PF3D7_0606000 (Uncharacterized protein) in Plasmodium falciparum

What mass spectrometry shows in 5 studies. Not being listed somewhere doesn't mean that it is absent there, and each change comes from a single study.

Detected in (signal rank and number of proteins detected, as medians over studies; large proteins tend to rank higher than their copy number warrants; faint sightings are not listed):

- gametocytes [no. 1900 of 4300 (1 study)]
- cultured cells [no. 2000 of 3800 (2 studies, 1800 to 2100)]
- cultured cells (Plasmodium falciparum with Homo sapiens) [no. 1600 of 2500 (1 study)]
- asexual blood stage (Plasmodium falciparum with Homo sapiens) [no. 3400 of 5900 (1 study)]

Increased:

- Plasmodium falciparum parasites in cultured human red blood cells, whole cell lysate; GID1 knockout vs wild type: 1.5× (n=5)
- Plasmodium falciparum parasites in cultured human red blood cells, whole cell lysate; GID2 knockout vs wild type: 2× (n=5)

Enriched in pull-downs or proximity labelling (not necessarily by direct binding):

- streptavidin pull-downs from Plasmodium falciparum PfPhIL1-BirA-GFP blood-stage parasites vs streptavidin pull-downs from Plasmodium falciparum 3D7 blood-stage parasites; PhIL1-BirA-GFP with biotin vs wild-type 3D7 with biotin: 3.8× (n=2)